Polar metabolite changes in mouse MEL cells treated with AICAR

Mouse erythroleukemia (MEL) cells in standard folic acid medium were exposed to AICAR or vehicle for 48 hours. AICAR (5-aminoimidazole-4-carboxamide ribonucleoside) is a purine synthesis intermediate that cells phosphorylate to ZMP, and it is widely used as an AMP-kinase activator, although in this study the differentiation it drives was found to be independent of AMPK signalling. Polar metabolites were measured by targeted HILIC LC-MS.

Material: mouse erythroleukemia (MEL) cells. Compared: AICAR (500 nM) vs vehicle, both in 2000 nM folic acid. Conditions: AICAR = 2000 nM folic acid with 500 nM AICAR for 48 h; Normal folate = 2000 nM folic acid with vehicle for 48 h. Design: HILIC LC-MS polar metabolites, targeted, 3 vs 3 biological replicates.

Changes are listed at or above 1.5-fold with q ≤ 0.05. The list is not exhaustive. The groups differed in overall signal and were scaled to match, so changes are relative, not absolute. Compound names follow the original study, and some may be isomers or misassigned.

Of 102 compounds compared, 17 were higher and 21 lower in “AICAR” than in “Normal folate”.

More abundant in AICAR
• Orotic acid	120x, 3/3 agree
• Hypoxanthine	110x, 3/3 agree
• Carbamoylaspartic acid	32x, 3/3 agree
• Phosphoethanolamine	30x, 3/3 agree
• AICAR	30x, 3/3 agree
• Inosine	9.7x, 3/3 agree
• CDP-choline	5.9x, 3/3 agree
• Lysine	5.4x, 3/3 agree
• Tryptophan	5.1x, 3/3 agree
• Phenylalanine	4.9x, 3/3 agree
• Cystine	4.8x, 3/3 agree
• Aspartic acid	4.7x, 3/3 agree
• S-Adenosylhomocysteine	3.6x, 3/3 agree
• Serine	3.3x, 3/3 agree
• Methionine	3x, 3/3 agree
• dATP	2.3x, 3/3 agree
• Glycine	2.2x, 3/3 agree

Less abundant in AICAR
• Argininosuccinic acid	4x, 3/3 agree
• PRPP	3.3x, 3/3 agree
• Ribose 1-phosphate	3.2x, 3/3 agree
• UDP	2.9x, 3/3 agree
• Sedoheptulose 7-phosphate	2.8x, 3/3 agree
• ADP-ribose	2.5x, 3/3 agree
• CDP	2.5x, 3/3 agree
• Kynurenine	2.4x, 3/3 agree
• UTP	2.3x, 3/3 agree
• UMP	2.2x, 3/3 agree
• Cysteic acid	2.2x, 3/3 agree
• Cystathionine	2.2x, 3/3 agree
• UDP-N-acetylglucosamine	2x, 3/3 agree
• CTP	2x, 3/3 agree
• Fructose 1,6-bisphosphate	1.8x, 3/3 agree
• Palmitic acid	1.7x, 3/3 agree
• 6-Phosphogluconic acid	1.6x, 3/3 agree
• Proline	1.6x, 3/3 agree
• cis-Aconitic acid	1.6x, 3/3 agree
• 2-Hydroxyglutaric acid	1.6x, 3/3 agree

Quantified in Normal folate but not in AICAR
• Glycineamide ribonucleotide	3/3 replicates

Orotic acid and carbamoylaspartic acid, early intermediates of pyrimidine synthesis, rise steeply while UMP, UDP, UTP, CTP and PRPP fall, consistent with a block at the UMP synthase step. Part of the AICAR increase reflects the added compound itself. Hypoxanthine and inosine also accumulate.